## SPOUT1, 28S rRNA (uridine-N(3))-methyltransferase, Homo sapiens (entries 1 to 231 of 462)

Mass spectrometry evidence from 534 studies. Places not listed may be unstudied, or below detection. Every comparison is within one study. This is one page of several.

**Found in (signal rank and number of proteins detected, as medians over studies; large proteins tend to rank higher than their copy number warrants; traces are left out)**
• skull bone marrow  no. 770 of 4300 (1 study)
• Flp-In T-REx 293 cells  no. 1400 of 8300 (1 study)
• iPSC-derived midbrain progenitor cells  no. 1400 of 6700 (1 study)
• vertebra bone marrow  no. 1300 of 5400 (1 study)
• PSN1 cells  no. 1700 of 8900 (1 study)
• pelvis bone marrow  no. 1400 of 5500 (1 study)
• T2 cells  no. 1400 of 4700 (1 study)
• soleus muscle  no. 1600 of 5800 (1 study)
• HEL cells  no. 1600 of 5500 (1 study)
• RKO cells  no. 1600 of 5200 (9 studies, middle half 1500 to 1900)
• CHP-212 cells  no. 1000 of 1900 (1 study)
• HL-60 cells  no. 1800 of 5500 (4 studies, 870 to 2600)
• SK-MEL-147 cells  no. 2100 of 8000 (1 study)
• SW480 cells  no. 1900 of 6700 (8 studies, middle half 1700 to 2100)
• Huh7 xenograft tumor (Homo sapiens with Mus musculus)  no. 1600 of 4400 (1 study)
• induced pluripotent stem cells  no. 2100 of 7500 (16 studies, middle half 1900 to 2600)
• VM-Cub-1 cells  no. 1200 of 2400 (1 study)
• 293T cells (Homo sapiens with Severe acute respiratory syndrome coronavirus 2)  no. 2200 of 7600 (1 study)
• 293T cells  no. 2200 of 7600 (1 study)
• trophectoderm-like cells  no. 2400 of 8600 (1 study)
• LS174T cells  no. 2000 of 6000 (1 study)
• NLF cells  no. 1500 of 3600 (1 study)
• Huh7 cells (Homo sapiens with Severe acute respiratory syndrome coronavirus 2)  no. 2200 of 7600 (1 study)
• RH36 cells  no. 1700 of 4300 (1 study)
• BE(2)-C cells  no. 2300 of 7400 (1 study)
• CD8+ CAR-T cells  no. 2100 of 6400 (1 study)
• RD cells  no. 2300 of 7700 (2 studies, 1800 to 2800)
• 1411H cells  no. 1200 of 2100 (1 study)
• RC-K8 cells  no. 2400 of 7800 (1 study)
• JeKo-1 cells  no. 2000 of 5500 (1 study)
• CD4+ T cells  no. 2400 of 7700 (2 studies, 1300 to 3600)
• H460 cells  no. 2300 of 6500 (1 study)
• NBL-S cells  no. 1800 of 3900 (1 study)
• pelvis  no. 2100 of 5400 (1 study)
• HaCaT cells  no. 2600 of 8400 (3 studies, 2200 to 3100)
• LS180 cells  no. 3000 of 11000 (1 study)
• MIA PaCa-2 cells  no. 2200 of 6100 (9 studies, middle half 2100 to 2700)
• HT-29 cells  no. 2500 of 7100 (6 studies, 1600 to 3000)
• LS1034 cells  no. 2600 of 7900 (1 study)
• SEM cells  no. 2600 of 8100 (1 study)
• embryoid bodies  no. 2500 of 7200 (1 study)
• Calu-3 cells  no. 2500 of 7400 (1 study)
• SK-MEL-2 cells  no. 2400 of 6600 (1 study)
• HSC-6 cells  no. 1700 of 3200 (1 study)
• MCF-7 cells  no. 2400 of 6500 (18 studies, middle half 2200 to 2600)
• BLM cells  no. 2600 of 7700 (1 study)
• LP-1 cells  no. 2700 of 8100 (1 study)
• iPS cells  no. 2600 of 7100 (2 studies, 2500 to 2700)
• prostate cancer cells  no. 2800 of 8400 (2 studies, 2400 to 3200)
• SKM-1 cells  no. 2400 of 6000 (1 study)
• iPSC-derived cardiac cells  no. 2600 of 6800 (1 study)
• fibroblasts  no. 2700 of 7600 (1 study)
• LM3 cells  no. 2300 of 5300 (1 study)
• pluripotent stem cells  no. 2300 of 5600 (1 study)
• MEL202 R625G-DEG cells  no. 2800 of 7900 (1 study)
• SD-1 cells  no. 2400 of 5700 (1 study)
• N/TERT-1 keratinocytes  no. 2600 of 6900 (1 study)
• 1BR3-hTERT cells  no. 2700 of 7400 (1 study)
• KBM-7 cells  no. 2700 of 7500 (1 study)
• KM12 cells  no. 2600 of 6700 (1 study)
• Huh7 cells (Homo sapiens with MERS coronavirus)  no. 2600 of 6900 (1 study)
• NALM-6 cells  no. 2900 of 8100 (1 study)
• EBC-1 cells  no. 2700 of 7100 (1 study)
• PLB-985 cells  no. 2500 of 5900 (1 study)
• TEX cells  no. 2700 of 6800 (1 study)
• A431 cells  no. 2900 of 7900 (3 studies, 2300 to 3600)
• NCI-H1975 cells  no. 2900 of 7900 (1 study)
• MelJuSo cells  no. 2700 of 6700 (1 study)
• ML-2 cells  no. 2500 of 5800 (1 study)
• MOLT-4 cells  no. 2500 of 5600 (2 studies, 2100 to 2800)
• SK-MEL-28 cells  no. 3400 of 11000 (1 study)
• Jurkat cells  no. 2700 of 6800 (9 studies, middle half 2200 to 4000)
• H1299 cells  no. 2600 of 5900 (2 studies, 2300 to 2800)
• MM6 cells  no. 2600 of 5900 (1 study)
• OE33 cells  no. 2300 of 4600 (2 studies, 2100 to 2400)
• T24 cells  no. 2900 of 7700 (2 studies, 2700 to 3200)
• ES-2 cells  no. 2300 of 4800 (1 study)
• SK-MEL-239 cells  no. 2300 of 4700 (1 study)
• MCF7 and T47D cells  no. 2900 of 7400 (1 study)
• embryonic stem cells  no. 2900 of 7200 (5 studies, 2200 to 5700)
• Kasumi-1 cells  no. 2400 of 5200 (2 studies, 2100 to 2700)
• glioblastoma cells  no. 2900 of 7200 (1 study)
• pancreatic cancer cells  no. 2800 of 7000 (2 studies, 1900 to 3800)
• Calu-3 cells (Homo sapiens with Severe acute respiratory syndrome coronavirus 2)  no. 2900 of 7400 (1 study)
• DLD-1 cells  no. 2600 of 5600 (6 studies, 1600 to 2800)
• KYSE-270 cells  no. 3100 of 8300 (1 study)
• KG-1 cells  no. 2700 of 6000 (1 study)
• OCI-Ly1 cells  no. 3100 of 7900 (1 study)
• BEAS-2B cells  no. 2500 of 5200 (2 studies, 1800 to 3200)
• Huh7 cells  no. 3000 of 7500 (8 studies, middle half 2600 to 3400)
• MM.1S cells  no. 2800 of 6800 (5 studies, 2300 to 3800)
• SH-SY5Y cells  no. 3100 of 8000 (10 studies, middle half 2700 to 3500)
• K029A cells  no. 2800 of 6600 (1 study)
• Mono-Mac-6 cells  no. 2700 of 6000 (1 study)
• 1321N1 cells  no. 3600 of 11000 (1 study)
• SW620 cells  no. 2900 of 6800 (3 studies, 2800 to 3100)
• cultured cancer cells  no. 3200 of 8300 (1 study)
• MD55A3 cells  no. 3100 of 7700 (1 study)
• 22Rv1 cells  no. 2600 of 5600 (6 studies, 1400 to 4500)
• OCI cells  no. 1800 of 2600 (1 study)
• MOLM-13 cells  no. 2700 of 5800 (3 studies, 1100 to 3300)
• HepG2 cells  no. 2900 of 6700 (17 studies, middle half 2300 to 3100)
• EGI-1 cells  no. 2700 of 5800 (1 study)
• imBMEP-A cells  no. 2100 of 3500 (1 study)
• AML cells  no. 2700 of 5800 (4 studies, 2100 to 3700)
• leukemic stem/progenitor cells  no. 3100 of 7800 (1 study)
• HMy2.C1R cells  no. 3100 of 7700 (1 study)
• Huh7 cells (Homo sapiens with SARS coronavirus)  no. 2900 of 6500 (1 study)
• SW1463 cells  no. 3300 of 8600 (1 study)
• hESC-derived organoids  no. 3000 of 7200 (1 study)
• SK-N-BE(2)-C cells  no. 2500 of 4700 (1 study)
• OPM-2 cells  no. 3200 of 8100 (1 study)
• OV231 cells  no. 3000 of 7200 (1 study)
• HCT116 cells  no. 2800 of 6100 (22 studies, middle half 2400 to 3200)
• KG-1a cells  no. 2800 of 6000 (1 study)
• Caco-2 cells (Homo sapiens with Severe acute respiratory syndrome coronavirus 2)  no. 2600 of 5100 (4 studies, 2300 to 3100)
• CD4+ CAR-T cells  no. 2600 of 5100 (1 study)
• low-grade serous ovarian cancer cells  no. 2100 of 3400 (1 study)
• AML blasts  no. 2800 of 5800 (2 studies, 2200 to 3300)
• PNT1A cells  no. 2700 of 5300 (1 study)
• bone marrow plasma cells  no. 2600 of 4900 (2 studies, 2200 to 3000)
• RS4;11 cells  no. 2800 of 5800 (1 study)
• OCI-AML5 cells  no. 2800 of 5900 (1 study)
• K562 cells  no. 2900 of 6200 (19 studies, middle half 2300 to 3200)
• T cells  no. 2400 of 4400 (5 studies, 900 to 3500)
• SW480 and SW620 cells  no. 2200 of 3700 (1 study)
• Caco-2 cells  no. 2500 of 4500 (3 studies, 2100 to 2800)
• HEK293T cells  no. 3100 of 7100 (20 studies, middle half 2500 to 3700)
• NIH:OVCAR-3 cells  no. 2600 of 4900 (1 study)
• NB4 cells  no. 2900 of 6000 (1 study)
• THP-1 cells  no. 2900 of 5900 (12 studies, middle half 2500 to 3300)
• HEK293 cells  no. 3200 of 7200 (25 studies, middle half 2800 to 3500)
• OVCAR-3 cells  no. 3500 of 8700 (2 studies, 3300 to 3800)
• HT-1080 cells  no. 3100 of 6600 (4 studies, 2300 to 3500)
• gastric cancer cell lines  no. 3300 of 7500 (1 study)
• colon organoids  no. 3300 of 7500 (1 study)
• Flp-In 293 cells  no. 3300 of 7700 (1 study)
• LPS141 cells  no. 3100 of 6600 (1 study)
• iPSC-derived cardioids  no. 2600 of 4600 (1 study)
• foreskin fibroblasts  no. 3300 of 7200 (1 study)
• acute myeloid leukemia cells  no. 2500 of 4300 (1 study)
• MV4-11 cells  no. 3200 of 6700 (5 studies, 2500 to 4000)
• JHOC-5 cells  no. 3200 of 6900 (2 studies, 3000 to 3400)
• AMO-1 cells  no. 2400 of 3900 (2 studies, 1400 to 3500)
• A375 cells  no. 3100 of 6200 (10 studies, middle half 2900 to 3300)
• SIG-M5 cells  no. 3000 of 5800 (1 study)
• A2780 cells  no. 3400 of 7300 (3 studies, 2800 to 3700)
• KCNR cells  no. 3700 of 8700 (1 study)
• OMM2.3 cells  no. 2300 of 3300 (1 study)
• HAP1 cells  no. 3300 of 7100 (10 studies, middle half 3100 to 3900)
• UT-7 cells  no. 3000 of 5900 (1 study)
• HEL92.1.7 cells  no. 3000 of 5800 (1 study)
• IMR-90 cells  no. 3400 of 7500 (1 study)
• Expi293F cells  no. 2300 of 3400 (1 study)
• mobilized peripheral blood CD34+ cells  no. 3600 of 8300 (1 study)
• A549 cells (Homo sapiens with Influenza A virus)  no. 3400 of 7100 (2 studies, 3100 to 3600)
• U1 cells (Homo sapiens with Human immunodeficiency virus 1)  no. 3200 of 6400 (1 study)
• VCaP cells  no. 3400 of 7100 (1 study)
• Merkel cell carcinoma xenograft tumor (Homo sapiens with Mus musculus)  no. 4100 of 11000 (1 study)
• AGS cells  no. 3200 of 6500 (2 studies, 2400 to 4100)
• SCC61 cells  no. 2300 of 3300 (1 study)
• Mast97 cells  no. 3800 of 8700 (1 study)
• MFM223 and MDA-MB-231 cells  no. 3400 of 6900 (1 study)
• H9 embryonic stem cells  no. 2700 of 4600 (1 study)
• iPSC-derived cardiomyocytes  no. 3800 of 8600 (2 studies, 3500 to 4000)
• HaCaT cells (Homo sapiens with Human alphaherpesvirus 1)  no. 3100 of 5800 (1 study)
• peripheral blood leukocytes  no. 2600 of 4100 (1 study)
• skin tumor  no. 3300 of 6500 (1 study)
• U937 cells  no. 3100 of 5800 (5 studies, 2200 to 3800)
• ME-1 cells  no. 3100 of 5800 (1 study)
• NCI-H2030 cells  no. 3200 of 6200 (1 study)
• GAMG cells  no. 3400 of 7000 (2 studies, 3200 to 3700)
• telencephalic organoids  no. 3200 of 5900 (1 study)
• QBI-293 cells  no. 3500 of 7000 (1 study)
• OECM-1 cells  no. 3400 of 6700 (1 study)
• MDA-MB-468 cells  no. 3400 of 6700 (3 studies, 2500 to 3900)
• MAST109 cells  no. 3900 of 8700 (1 study)
• Ramos cells  no. 3500 of 6800 (1 study)
• SaOS-2 cells  no. 3100 of 5400 (2 studies, 1600 to 4600)
• MCF10A cells  no. 3600 of 7200 (5 studies, 3500 to 4700)
• T-REx-293 cells  no. 3600 of 7100 (2 studies)
• OCI-AML3 cells  no. 3100 of 5200 (2 studies, 2900 to 3200)
• DAOY cells  no. 3300 of 5900 (2 studies)
• HMC3 cells  no. 3900 of 8100 (2 studies, 2700 to 5000)
• MDA-MB-231 cells  no. 3400 of 6400 (15 studies, middle half 2900 to 3800)
• U-87 MG cells  no. 3800 of 7900 (2 studies, 3500 to 4100)
• MDA-MB-231-LM2 cells  no. 3200 of 5600 (1 study)
• iPSC-derived endothelial cells  no. 3500 of 6700 (1 study)
• T47D cells  no. 3300 of 5900 (3 studies, 3200 to 4100)
• mesenchymal stem cells  no. 3700 of 7200 (2 studies, 3100 to 4200)
• BeWo b30 cells  no. 2800 of 4000 (1 study)
• 143B cells  no. 2900 of 4500 (1 study)
• U2OS cells  no. 3800 of 7500 (8 studies, middle half 3500 to 4600)
• BT-474 cells  no. 3400 of 6100 (3 studies, 2900 to 4000)
• OCI-AML2 cells  no. 3200 of 5200 (2 studies, 2800 to 3600)
• hepatocytes  no. 3200 of 5200 (1 study)
• A549 cells  no. 3800 of 7100 (14 studies, middle half 3400 to 4200)
• JJN-3 cells  no. 4100 of 8400 (1 study)
• NCI-H292 cells  no. 3500 of 6000 (1 study)
• DU145 cells  no. 3500 of 6200 (2 studies, 3200 to 3900)
• KMS-34 cells  no. 3100 of 4700 (1 study)
• CD34+ hematopoietic stem/progenitor cells  no. 3700 of 7000 (1 study)
• SK-BR-3 cells  no. 3400 of 5600 (1 study)
• Hep3B2.1-7 cells  no. 3600 of 6600 (1 study)
• SNU-C5 cells (Homo sapiens with Escherichia coli)  no. 4300 of 9100 (1 study)
• jejunal enteroids  no. 3700 of 6700 (1 study)
• medulloblastoma  no. 4100 of 8200 (1 study)
• HEK293 Flp-In cells  no. 4200 of 8400 (1 study)
• neural stem cells  no. 4200 of 8400 (2 studies, 4100 to 4200)
• neural progenitor cells  no. 3900 of 7300 (3 studies, 2800 to 4000)
• medulloblastoma tumor  no. 4200 of 8300 (1 study)
• HEK293A cells  no. 3000 of 4400 (1 study)
• cancer cell lines  no. 3800 of 6900 (2 studies, 3300 to 4400)
• BT-20 cells  no. 4200 of 8100 (1 study)
• SNU-C5 cells  no. 4100 of 8000 (1 study)
• breast tumor  no. 3200 of 4900 (1 study)
• LNCaP cells  no. 3700 of 6400 (4 studies, 2800 to 4200)
• SNU-423 cells  no. 3800 of 6600 (1 study)
• A549 cells (Homo sapiens with Simian adenovirus Y25 with Severe acute respiratory syndrome coronavirus 2)  no. 3700 of 6400 (1 study)
• SET-2 cells  no. 3600 of 5900 (1 study)
• EOL-1 cells  no. 3600 of 5900 (1 study)
• D283 Med cells  no. 4600 of 9600 (1 study)
• HPAC cells  no. 3700 of 6100 (1 study)
• T-ALL cells  no. 4100 of 7500 (1 study)
• Ewing sarcoma cells  no. 4000 of 7300 (1 study)
• THP-1 cells (Homo sapiens with Semliki Forest virus)  no. 3300 of 4900 (1 study)
• prostate cancer organoids  no. 4000 of 7100 (1 study)
• peripheral blood leukemia cells  no. 3500 of 5500 (1 study)
• stem cell-derived islets  no. 3200 of 4700 (1 study)
• SU.86.86 cells  no. 4200 of 7900 (1 study)
• H4 cells  no. 3400 of 5100 (1 study)